== CYP20A1 (Cytochrome P450 family 20 subfamily A member 1), Canis lupus ==

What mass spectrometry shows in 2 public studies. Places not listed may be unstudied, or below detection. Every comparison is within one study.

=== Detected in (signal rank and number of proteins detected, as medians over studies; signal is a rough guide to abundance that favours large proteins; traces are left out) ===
  endothelial colony-forming cells	#2500 of 7200 (1 study)

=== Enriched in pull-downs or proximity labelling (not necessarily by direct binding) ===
  claudin 15 pull-down vs GFP alone, in anti-GFP pull-downs from MDCK-C7 cells expressing tagged human claudins or GFP: quantified only in Claudin 15 (n=4)
  claudin 18.1 pull-down vs GFP alone, in anti-GFP pull-downs from MDCK-C7 cells expressing tagged human claudins or GFP: quantified only in Claudin 18.1 (n=4)